== Slc41a3, Solute carrier family 41 member 3 in Mus musculus ==

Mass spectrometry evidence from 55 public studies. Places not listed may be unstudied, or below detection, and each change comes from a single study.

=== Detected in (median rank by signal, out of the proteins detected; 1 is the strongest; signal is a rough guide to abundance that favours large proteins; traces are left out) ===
• tibialis anterior muscle  no. 840 of 2500 (2 studies, 700 to 970)
• skeletal muscle  no. 1400 of 3700 (12 studies, middle half 1100 to 2000)
• gastrocnemius muscle  no. 1400 of 3800 (4 studies, 1300 to 1900)
• quadriceps muscle  no. 1500 of 4200 (2 studies, 1400 to 1600)
• muscle-tendon junction  no. 1400 of 3400 (1 study)
• triceps brachii muscle  no. 1200 of 2000 (1 study)
• liver-recruited macrophages  no. 2000 of 4600 (1 study)
• rectus femoris muscle  no. 1500 of 2700 (1 study)
• cerebellum  no. 2700 of 6900 (3 studies, 2200 to 4400)
• cardiomyocytes  no. 2500 of 5500 (1 study)
• gonadal white adipocytes  no. 3000 of 7600 (1 study)
• muscle  no. 2100 of 3500 (1 study)
• round spermatids  no. 2900 of 6100 (2 studies, 2600 to 3200)
• tendon  no. 2500 of 3600 (1 study)
• soleus muscle  no. 3000 of 5000 (3 studies, 2000 to 3100)
• heart  no. 3200 of 5400 (2 studies, 2500 to 3900)
• testis  no. 3900 of 7200 (2 studies, 3700 to 4100)
• visceral adipose tissue  no. 4300 of 8700 (1 study)
• microglia  no. 3900 of 7200 (2 studies, 3800 to 4000)
• subcutaneous adipose tissue  no. 4400 of 8700 (1 study)
• retina  no. 4400 of 7300 (1 study)
• fibroblasts  no. 4600 of 7900 (1 study)
• cultured microglia  no. 4400 of 7000 (1 study)
• dorsal root ganglion  no. 5000 of 8800 (2 studies, 4900 to 5000)
• mast cells  no. 4300 of 6600 (1 study)
• spinal cord macrophages  no. 4900 of 8400 (1 study)
• sciatic nerve  no. 4500 of 6700 (2 studies, 4400 to 4600)
• brown adipose tissue  no. 5000 of 7900 (1 study)
• brain  no. 5600 of 9700 (2 studies, 5600 to 5700)
• thoracic aorta  no. 5300 of 7900 (1 study)
• MIN6 cells  no. 5500 of 8300 (1 study)
• lung  no. 6300 of 9700 (1 study)
• liver  no. 7300 of 11000 (1 study)

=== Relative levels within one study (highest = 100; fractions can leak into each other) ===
• microglia 100, cultured microglia 69, BV-2 cells 10
• skeletal muscle 100, brain 33, stomach 32, lung 22

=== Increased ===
• wild-type C. rodentium-attached cells (6 dpi) vs uninfected [EpCAM+ colonic epithelial cells sorted from distal colon of C57BL/6 mice]: 1.8× (n=3)
• CRM12 C. rodentium-attached cells (6 dpi) vs uninfected [EpCAM+ colonic epithelial cells sorted from distal colon of C57BL/6 mice]: 1.7× (n=3)
• CDAHFD vs regular chow [liver of mice]: 1.8× (n=6)
• beta-cell Vps41 knockout vs floxed control [pancreatic islets of female mice]: 2.5× (n=3)
• early pachytene vs zygotene spermatocytes [sorted male germ cells from mouse testis]: quantified only in Early pachytene (n=3)

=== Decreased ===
• LPS and IL-4 (24 h) vs naive [CD19+ B cells sorted from lymph nodes of adult C57BL/6 mice]: quantified only in naive (n=3)
• COX10 knockout vs wild type [gastrocnemius muscle of adult male mice]: 2.3× (n=3)
• Lrrc58 siRNA B vs scramble siRNA [primary hepatocytes isolated from mouse liver, cultured]: 1.3× (n=5)
• 4 weeks vs 1 week of age [kidney of C57BL/6J mice]: 1.5× (n=10)
• CAG-TFAM overexpression vs control [skeletal muscle of C57BL/6N mice]: 3.9× (n=4)